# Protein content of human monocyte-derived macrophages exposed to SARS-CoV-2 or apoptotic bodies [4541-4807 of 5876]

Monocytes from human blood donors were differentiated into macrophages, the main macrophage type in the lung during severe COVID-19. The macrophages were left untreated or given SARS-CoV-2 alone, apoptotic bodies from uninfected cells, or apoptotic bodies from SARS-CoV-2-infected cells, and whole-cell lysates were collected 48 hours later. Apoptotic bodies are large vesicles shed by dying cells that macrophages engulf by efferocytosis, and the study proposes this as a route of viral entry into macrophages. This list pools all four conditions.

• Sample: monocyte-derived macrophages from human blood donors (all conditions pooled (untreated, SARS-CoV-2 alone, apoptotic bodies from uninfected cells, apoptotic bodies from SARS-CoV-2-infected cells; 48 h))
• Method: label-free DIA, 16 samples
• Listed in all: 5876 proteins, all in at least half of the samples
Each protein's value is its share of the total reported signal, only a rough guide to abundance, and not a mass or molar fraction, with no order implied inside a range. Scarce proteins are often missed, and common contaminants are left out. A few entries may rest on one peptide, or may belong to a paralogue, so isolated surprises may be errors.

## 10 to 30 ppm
• ADA Adenosine deaminase
• AFDN Afadin
• AKAP10 A-kinase anchor protein 10, mitochondrial
• AKR1C1 Aldo-keto reductase family 1 member C1
• ALKBH7 Alpha-ketoglutarate-dependent dioxygenase alkB homolog 7, mitochondrial
• ANKRD13D Ankyrin repeat domain-containing protein 13D
• ANTKMT Adenine nucleotide translocase lysine N-methyltransferase
• APP Amyloid-beta precursor protein
• ARAP3 Arf-GAP with Rho-GAP domain, ANK repeat and PH domain-containing protein 3
• ARFIP2 Arfaptin-2
• ARHGAP15 Rho GTPase-activating protein 15
• ARRDC1 Arrestin domain-containing protein 1
• ASH2L Set1/Ash2 histone methyltransferase complex subunit ASH2
• ATP5MJ ATP synthase F(0) complex subunit j, mitochondrial
• ATP8A1 Phospholipid-transporting ATPase IA
• B3GNT2 N-acetyllactosaminide beta-1,3-N-acetylglucosaminyltransferase 2
• BCAS2 Pre-mRNA-splicing factor SPF27
• BET1 BET1 homolog
• BORCS8 BLOC-1-related complex subunit 8
• BPHL Serine hydrolase BPHL
• BST2 Bone marrow stromal antigen 2
• C2orf76 UPF0538 protein C2orf76
• C6orf47 Uncharacterized protein C6orf47
• C8orf82 UPF0598 protein C8orf82
• CAB39L Calcium-binding protein 39-like
• CBX1 Chromobox protein homolog 1
• CCNK Cyclin-K
• CD1B T-cell surface glycoprotein CD1b
• CD40 Tumor necrosis factor receptor superfamily member 5
• CDK14 Cyclin-dependent kinase 14
• CDK4 Cyclin-dependent kinase 4
• CDKL1 Cyclin-dependent kinase-like 1
• CHD1L Chromodomain-helicase-DNA-binding protein 1-like
• CIB1 Calcium and integrin-binding protein 1
• CLEC16A Protein CLEC16A
• CLEC3B Tetranectin
• CLYBL Citramalyl-CoA lyase, mitochondrial
• CMIP C-Maf-inducing protein
• COA6 Cytochrome c oxidase assembly factor 6 homolog
• COX14 Cytochrome c oxidase assembly protein COX14
• CPNE2 Copine-2
• CR1 Complement receptor type 1
• CUL7 Cullin-7
• DCAF11 DDB1- and CUL4-associated factor 11
• DENND6A Protein DENND6A
• DMAC2L ATP synthase subunit s, mitochondrial
• DNAAF5 Dynein axonemal assembly factor 5
• DPP8 Dipeptidyl peptidase 8
• DPY30 Protein dpy-30 homolog
• ECD Protein ecdysoneless homolog
• EIF2D Eukaryotic translation initiation factor 2D
• EPHB2 Ephrin type-B receptor 2
• EXOC6B Exocyst complex component 6B
• FADS2 Acyl-CoA 6-desaturase
• FAM120B Constitutive coactivator of peroxisome proliferator-activated receptor gamma
• FOSL1 Fos-related antigen 1
• GEM GTP-binding protein GEM
• GPAT4 Glycerol-3-phosphate acyltransferase 4
• GSTM2 Glutathione S-transferase Mu 2
• GTF3C3 General transcription factor 3C polypeptide 3
• GTF3C5 General transcription factor 3C polypeptide 5
• GUF1 Translation factor GUF1, mitochondrial
• HDAC10 Polyamine deacetylase HDAC10
• HEXIM1 Protein HEXIM1
• HLA-DQA1 HLA class II histocompatibility antigen, DQ alpha 1 chain
• HYCC1 Hyccin
• IFIH1 Interferon-induced helicase C domain-containing protein 1
• IFIT2 Interferon-induced protein with tetratricopeptide repeats 2
• IGF2BP2 Insulin-like growth factor 2 mRNA-binding protein 2
• IK Protein Red
• INPP1 Inositol polyphosphate 1-phosphatase
• INTS9 Integrator complex subunit 9
• ISCU Iron-sulfur cluster assembly enzyme ISCU
• ITPR3 Inositol 1,4,5-trisphosphate-gated calcium channel ITPR3
• KIF16B Kinesin-like protein KIF16B
• KLHL6 Kelch-like protein 6
• L3HYPDH Trans-3-hydroxy-L-proline dehydratase
• LAS1L Ribosomal biogenesis protein LAS1L
• LGALS7 Galectin-7
• LSG1 Large subunit GTPase 1 homolog
• MAD1L1 Mitotic spindle assembly checkpoint protein MAD1
• MAEA E3 ubiquitin-protein transferase MAEA
• MAOA Amine oxidase [flavin-containing] A
• MAP4K2 Mitogen-activated protein kinase kinase kinase kinase 2
• MAP4K5 Mitogen-activated protein kinase kinase kinase kinase 5
• MAP7 Ensconsin
• MAPK7 Mitogen-activated protein kinase 7
• MAPK8 Mitogen-activated protein kinase 8
• MCFD2 Multiple coagulation factor deficiency protein 2
• MED1 Mediator of RNA polymerase II transcription subunit 1
• MED23 Mediator of RNA polymerase II transcription subunit 23
• MIF4GD MIF4G domain-containing protein
• MMAA Methylmalonic aciduria type A protein, mitochondrial
• MPG DNA-3-methyladenine glycosylase
• MRPL10 Large ribosomal subunit protein uL10m
• MRPS30 Large ribosomal subunit protein mL65
• MTFR1L Mitochondrial fission regulator 1-like
• MYCBP2 E3 ubiquitin-protein ligase MYCBP2
• NDUFA7 NADH dehydrogenase [ubiquinone] 1 alpha subcomplex subunit 7
• NF1 Neurofibromin
• NME6 Nucleoside diphosphate kinase 6
• NOB1 RNA-binding protein NOB1
• NT5DC2 5'-nucleotidase domain-containing protein 2
• OTUD4 OTU domain-containing protein 4
• PAG1 Phosphoprotein associated with glycosphingolipid-enriched microdomains 1
• PAPOLA Poly(A) polymerase alpha
• PDP1 [Pyruvate dehydrogenase [acetyl-transferring]]-phosphatase 1, mitochondrial
• PES1 Pescadillo homolog
• PHKG2 Phosphorylase b kinase gamma catalytic chain, liver/testis isoform
• PIGG GPI ethanolamine phosphate transferase 2, catalytic subunit
• PIGO GPI ethanolamine phosphate transferase 3, catalytic subunit
• PIK3C2A Phosphatidylinositol 4-phosphate 3-kinase C2 domain-containing subunit alpha
• PIK3CB Phosphatidylinositol 4,5-bisphosphate 3-kinase catalytic subunit beta isoform
• PIK3R2 Phosphatidylinositol 3-kinase regulatory subunit beta
• POLDIP3 Polymerase delta-interacting protein 3
• PPM1L Protein phosphatase 1L
• PRKAB1 5'-AMP-activated protein kinase subunit beta-1
• PRP4K Serine/threonine-protein kinase PRP4 homolog
• PRPF38A Pre-mRNA-splicing factor 38A
• PRRC2A Protein PRRC2A
• PSMG2 Proteasome assembly chaperone 2
• RAB6B Ras-related protein Rab-6B
• RABL2A Rab-like protein 2A
• RAPGEF2 Rap guanine nucleotide exchange factor 2
• RASSF5 Ras association domain-containing protein 5
• RBCK1 RanBP-type and C3HC4-type zinc finger-containing protein 1
• RCSD1 CapZ-interacting protein
• RHOQ Rho-related GTP-binding protein RhoQ
• RMND5A E3 ubiquitin-protein transferase RMND5A
• RNF214 RING finger protein 214
• RNFT1 E3 ubiquitin-protein ligase RNFT1
• RPS29 Small ribosomal subunit protein uS14
• SCAF11 Protein SCAF11
• SDF2 Stromal cell-derived factor 2
• SELENOS Selenoprotein S
• SESN2 Sestrin-2
• SFXN4 Sideroflexin-4
• SHKBP1 SH3KBP1-binding protein 1
• SLC12A4 Solute carrier family 12 member 4
• SLC25A19 Mitochondrial thiamine pyrophosphate carrier
• SLC2A5 Solute carrier family 2, facilitated glucose transporter member 5
• SLC49A3 Solute carrier family 49 member A3
• SLC4A7 Sodium bicarbonate cotransporter 3
• SLC7A6 Y+L amino acid transporter 2
• SMAP Small acidic protein
• SMARCA2 SWI/SNF-related matrix-associated actin-dependent regulator of chromatin subfamily A member 2
• SMDT1 Essential MCU regulator, mitochondrial
• SMNDC1 Survival of motor neuron-related-splicing factor 30
• SMPD2 Sphingomyelin phosphodiesterase 2
• SNW1 SNW domain-containing protein 1
• SPP1 Osteopontin
• SPTBN2 Spectrin beta chain, non-erythrocytic 2
• SRD5A3 Polyprenal reductase
• SRSF5 Serine/arginine-rich splicing factor 5
• STBD1 Starch-binding domain-containing protein 1
• STK39 STE20/SPS1-related proline-alanine-rich protein kinase
• SYNE3 Nesprin-3
• TAMM41 Phosphatidate cytidylyltransferase, mitochondrial
• TBCK TBC domain-containing protein kinase-like protein
• TCP11L1 T-complex protein 11-like protein 1
• TDRD7 Tudor domain-containing protein 7
• TERF2IP Telomeric repeat-binding factor 2-interacting protein 1
• TFAM Transcription factor A, mitochondrial
• THAP9 DNA transposase THAP9
• THOC5 THO complex subunit 5
• THTPA Thiamine-triphosphatase
• TIMM22 Mitochondrial import inner membrane translocase subunit Tim22
• TMEM35B Transmembrane protein 35B
• TMEM87A Transmembrane protein 87A
• TNPO2 Transportin-2
• TRAPPC10 Trafficking protein particle complex subunit 10
• TRIM56 E3 ubiquitin-protein ligase TRIM56
• TRIP13 Pachytene checkpoint protein 2 homolog
• TSC1 Hamartin
• TTC27 Tetratricopeptide repeat protein 27
• UBL7 Ubiquitin-like protein 7
• UBP1 Upstream-binding protein 1
• UGCG Ceramide glucosyltransferase
• UMAD1 UBAP1-MVB12-associated (UMA)-domain containing protein 1
• URB1 Nucleolar pre-ribosomal-associated protein 1
• VSIG4 V-set and immunoglobulin domain-containing protein 4
• WWC1 Protein KIBRA
• ZC3H14 Zinc finger CCCH domain-containing protein 14

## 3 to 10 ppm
• ABHD15 Protein ABHD15
• ABHD17B Alpha/beta hydrolase domain-containing protein 17B
• ALG13 UDP-N-acetylglucosamine transferase subunit ALG13
• AP4M1 AP-4 complex subunit mu-1
• APPL2 DCC-interacting protein 13-beta
• ASCC1 Activating signal cointegrator 1 complex subunit 1
• ATG13 Autophagy-related protein 13
• BORCS7 BLOC-1-related complex subunit 7
• CARD8 Caspase recruitment domain-containing protein 8
• CHPT1 Cholinephosphotransferase 1
• CNOT6L CCR4-NOT transcription complex subunit 6-like
• COL8A2 Collagen alpha-2(VIII) chain
• COMMD1 COMM domain-containing protein 1
• CRADD Death domain-containing protein CRADD
• CRNKL1 Crooked neck-like protein 1
• CWC27 Spliceosome-associated protein CWC27 homolog
• CYP27B1 25-hydroxyvitamin D-1 alpha hydroxylase, mitochondrial
• CYTH2 Cytohesin-2
• DLG1 Disks large homolog 1
• DNAH17 Dynein axonemal heavy chain 17
• EIF1AD Probable RNA-binding protein EIF1AD
• ELP2 Elongator complex protein 2
• FAM177A1 Protein FAM177A1
• FBXL20 F-box/LRR-repeat protein 20
• FDFT1 Squalene synthase
• FHIT Bis(5'-adenosyl)-triphosphatase
• FYTTD1 UAP56-interacting factor
• GFM2 Ribosome-releasing factor 2, mitochondrial
• GGACT Gamma-glutamylaminecyclotransferase
• GPR107 Protein GPR107
• ILKAP Integrin-linked kinase-associated serine/threonine phosphatase 2C
• INTS7 Integrator complex subunit 7
• LYRM4 LYR motif-containing protein 4
• LYSMD2 LysM and putative peptidoglycan-binding domain-containing protein 2
• MBD2 Methyl-CpG-binding domain protein 2
• MCL1 Induced myeloid leukemia cell differentiation protein Mcl-1
• MFSD6 Major facilitator superfamily domain-containing protein 6
• MPEG1 Macrophage-expressed gene 1 protein
• MRPL16 Large ribosomal subunit protein uL16m
• MSMO1 Methylsterol monooxygenase 1
• MT-CO3 Cytochrome c oxidase subunit 3
• N4BP1 NEDD4-binding protein 1
• NAA30 N-alpha-acetyltransferase 30
• NAXD ATP-dependent (S)-NAD(P)H-hydrate dehydratase
• NCAPD2 Condensin complex subunit 1
• NEDD1 Protein NEDD1
• NKIRAS2 NF-kappa-B inhibitor-interacting Ras-like protein 2
• NOLC1 Nucleolar and coiled-body phosphoprotein 1
• PAIP2 Polyadenylate-binding protein-interacting protein 2
• PEX3 Peroxisomal biogenesis factor 3
• PISD Phosphatidylserine decarboxylase proenzyme, mitochondrial
• PLEKHF1 Pleckstrin homology domain-containing family F member 1
• POMT2 Protein O-mannosyl-transferase 2
• PPP4R2 Serine/threonine-protein phosphatase 4 regulatory subunit 2
• PUM3 Pumilio homolog 3
• RAB3IL1 Guanine nucleotide exchange factor for Rab-3A
• RAB5IF GEL complex subunit OPTI
• RAP1GAP Rap1 GTPase-activating protein 1
• RAP1GAP2 Rap1 GTPase-activating protein 2
• RASAL2 Ras GTPase-activating protein nGAP
• RBP7 Retinoid-binding protein 7
• RFC2 Replication factor C subunit 2
• RPS6KB2 Ribosomal protein S6 kinase beta-2
• S100A13 Protein S100-A13
• S100P Protein S100-P
• SAMD9 Sterile alpha motif domain-containing protein 9
• SLC30A6 Zinc transporter 6
• SLC35B4 Nucleotide sugar transporter SLC35B4
• SMARCA5 SWI/SNF-related matrix-associated actin-dependent regulator of chromatin subfamily A member 5
• STARD3 StAR-related lipid transfer protein 3
• TCF25 Ribosome quality control complex subunit TCF25
• TIAM1 Rho guanine nucleotide exchange factor TIAM1
• TIMP1 Metalloproteinase inhibitor 1
• TMEM223 Transmembrane protein 223
• TMEM254 Transmembrane protein 254
• TMEM68 DGAT1/2-independent enzyme synthesizing storage lipids
• TMLHE Trimethyllysine dioxygenase, mitochondrial
• UXT Protein UXT
• VAV2 Guanine nucleotide exchange factor VAV2
• WARS2 Tryptophan--tRNA ligase, mitochondrial
• WDR12 Ribosome biogenesis protein WDR12
• WDR18 WD repeat-containing protein 18
• YY1 Transcriptional repressor protein YY1
• ZDHHC13 Palmitoyltransferase ZDHHC13